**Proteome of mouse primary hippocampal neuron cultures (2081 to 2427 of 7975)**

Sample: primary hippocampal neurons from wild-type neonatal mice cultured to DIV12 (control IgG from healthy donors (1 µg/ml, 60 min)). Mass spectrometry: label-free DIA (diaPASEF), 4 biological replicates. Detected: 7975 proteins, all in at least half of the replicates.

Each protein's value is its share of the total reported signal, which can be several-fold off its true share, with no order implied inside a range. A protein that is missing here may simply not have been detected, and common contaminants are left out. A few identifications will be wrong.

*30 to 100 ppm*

| Gene | Accession |
| --- | --- |
| Aco1 | P28271 |
| Acot8 | P58137 |
| Acox1 | Q9R0H0 |
| Acss1 | Q99NB1 |
| Actl6b | Q99MR0 |
| Adcy1 | O88444 |
| Adcy3 | Q8VHH7 |
| Adcy5 | P84309 |
| Adgrl3 | Q80TS3 |
| Agap2 | Q3UHD9 |
| Aip | O08915 |
| Akt1 | P31750 |
| Amfr | Q9R049 |
| Ampd2 | Q9DBT5 |
| Anp32b | Q9EST5 |
| Apex1 | P28352 |
| Aplp2 | Q06335 |
| Arfip1 | G5E8V9 |
| Arhgap21 | Q6DFV3 |
| Arhgap23 | Q69ZH9 |
| Armc8 | Q9DBR3 |
| Atg7 | Q9D906 |
| Atg9a | Q68FE2 |
| Atp13a1 | Q9EPE9 |
| Avl9 | Q80U56 |
| B3glct | Q8BHT6 |
| Bcat1 | P24288 |
| Bckdha | P50136 |
| Bcs1l | Q9CZP5 |
| Birc6 | O88738 |
| Borcs5 | Q9D920 |
| Bub3 | Q9WVA3 |
| Cad | B2RQC6 |
| Camk1 | Q91YS8 |
| Camsap1 | A2AHC3 |
| Carm1 | Q9WVG6 |
| Cars2 | Q8BYM8 |
| Cbl | P22682 |
| Cd44 | P15379 |
| Cd81 | P35762 |
| Cdc26 | Q99JP4 |
| Cdc42bpa | Q3UU96 |
| Cdh23 | Q99PF4 |
| Cdk17 | Q8K0D0 |
| Cfl2 | P45591 |
| Chid1 | Q922Q9 |
| Chtop | Q9CY57 |
| Cirbp | P60824 |
| Clip1 | Q922J3 |
| Cndp2 | Q9D1A2 |
| Cntnap2 | Q9CPW0 |
| Coq6 | Q8R1S0 |
| Coro1b | Q9WUM3 |
| Coro7 | Q9D2V7 |
| Cpsf3 | Q9QXK7 |
| Cpsf6 | Q6NVF9 |
| Cpsf7 | Q8BTV2 |
| Cracd | Q5PR69 |
| Cracdl | E9Q3M9 |
| Crk | Q64010 |
| Csnk1g3 | Q8C4X2 |
| Cspg5 | Q71M36 |
| Csrp1 | P97315 |
| Ctnna1 | P26231 |
| Cul1 | Q9WTX6 |
| Dcaf7 | P61963 |
| Dctn3 | Q9Z0Y1 |
| Dctn6 | Q9WUB4 |
| Derl1 | Q99J56 |
| Dgkb | Q6NS52 |
| Dgkd | E9PUQ8 |
| Dgke | Q9R1C6 |
| Dgki | D3YWQ0 |
| Dhodh | O35435 |
| Dhx30 | Q99PU8 |
| Dhx57 | Q6P5D3 |
| Dip2a | Q8BWT5 |
| Diras1 | Q91Z61 |
| Dnaja3 | Q99M87 |
| Dnajc13 | D4AFX7 |
| Dnmt3a | O88508 |
| Dpm1 | O70152 |
| Dpp10 | Q6NXK7 |
| Drg1 | P32233 |
| Dync1i2 | O88487 |
| Dynlt1 | P51807 |
| Ecsit | Q9QZH6 |
| Edc4 | Q3UJB9 |
| Efhd2 | Q9D8Y0 |
| Eif2a | Q8BJW6 |
| Eif2b2 | Q99LD9 |
| Eif2b4 | Q61749 |
| Eif3k | Q9DBZ5 |
| Emd | O08579 |
| Enah | Q03173 |
| Endog | O08600 |
| Erc2 | Q6PH08 |
| Exoc5 | Q3TPX4 |
| Fam114a2 | Q8VE88 |
| Fam136a | Q9CR98 |
| Fbxl16 | A2RT62 |
| Fermt2 | Q8CIB5 |
| Fsd1l | Q8BYN5 |
| Fubp3 | A2AJ72 |
| Gabbr1 | Q9WV18 |
| Gabrb3 | P63080 |
| Gak | Q99KY4 |
| Galnt2 | Q6PB93 |
| Gart | Q64737 |
| Gbf1 | Q6DFZ1 |
| Gclm | O09172 |
| Gga1 | Q8R0H9 |
| Gldc | Q91W43 |
| Glrx2 | Q923X4 |
| Glrx5 | Q80Y14 |
| Gls2 | Q571F8 |
| Gm2a | Q60648 |
| Golga2 | Q921M4 |
| Gorasp2 | Q99JX3 |
| Gosr2 | O35166 |
| Grcc10 | O35127 |
| Gria3 | Q9Z2W9 |
| Gripap1 | Q8VD04 |
| Grm7 | Q68ED2 |
| Gsr | P47791 |
| Gucy1b1 | O54865 |
| H1f10 | A0A991ENW0 |
| Habp4 | Q9JKS5 |
| Hcfc1 | Q61191 |
| Hectd3 | Q3U487 |
| Hmgn2 | P09602 |
| Iglon5 | Q8HW98 |
| Igsf21 | Q7TNR6 |
| Igsf3 | Q6ZQA6 |
| Impdh2 | P24547 |
| Irf2bpl | Q8K3X4 |
| Ist1 | Q9CX00 |
| Itga6 | Q61739 |
| Itm2c | Q91VK4 |
| Jpt1 | P97825 |
| Kalrn | A2CG49 |
| Kbtbd11 | Q8BNW9 |
| Kcmf1 | Q80UY2 |
| Kiaa0513 | Q8R0A7 |
| Kif21a | Q9QXL2 |
| Kit | P05532 |
| Kpna1 | Q60960 |
| Kpna4 | O35343 |
| Ksr1 | Q61097 |
| Lclat1 | Q3UN02 |
| Lcmt1 | A2RTH5 |
| Lmtk3 | Q5XJV6 |
| Lrrc57 | Q9D1G5 |
| Lrrc7 | Q80TE7 |
| Lta4h | P24527 |
| Luc7l3 | Q5SUF2 |
| Lyplal1 | Q3UFF7 |
| Maged1 | Q9QYH6 |
| Magi1 | Q6RHR9 |
| Magoh/Magohb | P61327 |
| Map2k2 | Q63932 |
| Map7d1 | A2AJI0 |
| Marchf5 | Q3KNM2 |
| Mars2 | Q499X9 |
| Mat2b | Q99LB6 |
| Mbnl2 | Q8C181 |
| Mcee | Q9D1I5 |
| Mcrip1 | Q3UGS4 |
| Meak7 | Q8K0P3 |
| Mecr | Q9DCS3 |
| Metap2 | O08663 |
| Mgll | O35678 |
| Mios | Q8VE19 |
| Mob1b | Q8BPB0 |
| Mon2 | Q80TL7 |
| Mpp3 | O88910 |
| Mrpl10 | Q3TBW2 |
| Mrpl13 | Q9D1P0 |
| Mrpl19 | Q9D338 |
| Mrpl23 | O35972 |
| Mrpl3 | Q99N95 |
| Mrpl44 | Q9CY73 |
| Mrpl45 | Q9D0Q7 |
| Mrpl47 | Q8K2Y7 |
| Mrps23 | Q8VE22 |
| Mrps5 | Q99N87 |
| Mrps7 | Q80X85 |
| Mrps9 | Q9D7N3 |
| Mtfp1 | Q9CRB8 |
| Mtmr7 | Q9Z2C9 |
| Myl12b | Q3THE2 |
| Myrip | Q8K3I4 |
| Nacad | Q5SWP3 |
| Ncan | P55066 |
| Nck2 | O55033 |
| Nes | Q6P5H2 |
| Nfix | P70257 |
| Nfs1 | Q9Z1J3 |
| Nit2 | Q9JHW2 |
| Nlgn2 | Q69ZK9 |
| Nop56 | Q9D6Z1 |
| Npc1 | O35604 |
| Nrxn3 | Q6P9K9 |
| Nsg2 | P47759 |
| Nt5c | Q9JM14 |
| Ntng2 | Q8R4F1 |
| Nudc | O35685 |
| Ogfr | Q99PG2 |
| Osbpl1a | Q91XL9 |
| Pabpn1 | Q8CCS6 |
| Pakap | O54931 |
| Pdcd10 | Q8VE70 |
| Pfdn2 | O70591 |
| Pi4k2a | Q2TBE6 |
| Picalm | Q7M6Y3 |
| Pitpnm2 | Q6ZPQ6 |
| Pitrm1 | Q8K411 |
| Pkn1 | P70268 |
| Plgrkt | Q9D3P8 |
| Plscr3 | Q9JIZ9 |
| Plxna3 | P70208 |
| Pnma8b | G3X9N3 |
| Poldip2 | Q91VA6 |
| Pomgnt2 | Q8BW41 |
| Ppp1r14c | Q8R4S0 |
| Ppp1r21 | Q3TDD9 |
| Ppp6r3 | Q922D4 |
| Prepl | Q8C167 |
| Prkag2 | Q91WG5 |
| Prpf40a | Q9R1C7 |
| Prrc2c | Q3TLH4 |
| Psme3 | P61290 |
| Psmg1 | Q9JK23 |
| Psmg3 | Q9CZH3 |
| Pten | O08586 |
| Ptma | P26350 |
| Ptpn11 | P35235 |
| Ptpn9 | O35239 |
| Ptprd | Q64487 |
| Qdpr | Q8BVI4 |
| Rab12 | P35283 |
| Rab23 | P35288 |
| Rab33b | O35963 |
| Rab3gap1 | Q80UJ7 |
| Rab4a | P56371 |
| Rab4b | Q91ZR1 |
| Rabep1 | O35551 |
| Rabggta | Q9JHK4 |
| Ralb | Q9JIW9 |
| Ralgapb | Q8BQZ4 |
| Rasgrp2 | Q9QUG9 |
| Rbbp4 | Q60972 |
| Rbm12 | Q8R4X3 |
| Rbm8a | Q9CWZ3 |
| Rhof | Q8BYP3 |
| Rhot2 | Q8JZN7 |
| Rmnd5a | Q80YQ8 |
| Rnf11 | Q9QYK7 |
| Rnh1 | Q91VI7 |
| Rnps1 | Q99M28 |
| Robo1 | O89026 |
| Rps6ka3 | P18654 |
| Rptor | Q8K4Q0 |
| Rragc | Q99K70 |
| Rtn4ip1 | Q924D0 |
| Rundc3a | O08576 |
| Scd2 | P13011 |
| Scfd1 | Q8BRF7 |
| Scg5 | P12961 |
| Sco1 | Q5SUC9 |
| Sec13 | Q9D1M0 |
| Sec23ip | Q6NZC7 |
| Sec61b | Q9CQS8 |
| Sec63 | Q8VHE0 |
| Sel1l | Q9Z2G6 |
| Selenom | Q8VHC3 |
| Sephs1 | Q8BH69 |
| Serpine2 | Q07235 |
| Sestd1 | Q80UK0 |
| Sf3a3 | Q9D554 |
| Sh3gl3 | Q62421 |
| Shroom2 | A2ALU4 |
| Sirt5 | Q8K2C6 |
| Slc25a13 | Q9QXX4 |
| Slc25a18 | Q9DB41 |
| Slc25a20 | Q9Z2Z6 |
| Slc25a23 | Q6GQS1 |
| Slc25a51 | Q5HZI9 |
| Slc44a2 | Q8BY89 |
| Slc4a7 | Q8BTY2 |
| Smc3 | Q9CW03 |
| Snapin | Q9Z266 |
| Snrnp40 | Q6PE01 |
| Snrpa | Q62189 |
| Snw1 | Q9CSN1 |
| Spcs2 | Q9CYN2 |
| Sphk2 | Q9JIA7 |
| Sqstm1 | Q64337 |
| Src | P05480 |
| Srpk2 | O54781 |
| Srsf10 | Q9R0U0 |
| Srsf11 | Q3UIX4 |
| Ssrp1 | Q08943 |
| Stambp | Q9CQ26 |
| Stmn3 | O70166 |
| Stx16 | Q8BVI5 |
| Sugp1 | Q8CH02 |
| Sugp2 | Q8CH09 |
| Surf4 | Q64310 |
| SWISS-PROT:P02538 | CON44 |
| Syn3 | Q8JZP2 |
| Taf15 | Q8BQ46 |
| Tbcb | Q9D1E6 |
| Tcerg1 | Q8CGF7 |
| Tdrkh | Q80VL1 |
| Tenm2 | Q9WTS5 |
| Tial1 | P70318 |
| Timm22 | Q9CQ85 |
| Tjp2 | Q9Z0U1 |
| Tln1 | P26039 |
| Tmcc2 | Q80W04 |
| Tmem11 | Q8BK08 |
| Tnr | Q8BYI9 |
| Tprkb | Q8QZZ7 |
| Trappc4 | Q9ES56 |
| Trim67 | Q505D9 |
| Trim9 | Q8C7M3 |
| Ttc9b | Q9D6E4 |
| Tuba8 | Q9JJZ2 |
| Tubb4b | P68372 |
| Tusc3 | Q8BTV1 |
| Txnrd2 | Q9JLT4 |
| U2surp | Q6NV83 |
| Ubxn1 | Q922Y1 |
| Ufc1 | Q9CR09 |
| Usp10 | P52479 |
| Usp19 | Q3UJD6 |
| Usp47 | Q8BY87 |
| Vipas39 | Q8BGQ1 |
| Vps33a | Q9D2N9 |
| Vwa5a | Q99KC8 |
| Vwa8 | Q8CC88 |
| Wdfy3 | Q6VNB8 |
| Xpot | Q9CRT8 |
| Yipf5 | Q9EQQ2 |
| Zyg11b | Q3UFS0 |
| Zyx | Q62523 |